**gnpda1 (Glucosamine-6-phosphate isomerase), Xenopus tropicalis [F7B2V6]**

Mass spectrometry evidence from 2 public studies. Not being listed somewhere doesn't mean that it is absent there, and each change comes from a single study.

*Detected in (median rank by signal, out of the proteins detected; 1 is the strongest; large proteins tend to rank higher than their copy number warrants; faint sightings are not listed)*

• embryo | no. 410 of 1900 (1 study)
• toe tip | no. 840 of 2300 (1 study)
• toe tip with claw | no. 960 of 2100 (1 study)
• back skin | no. 960 of 2100 (1 study)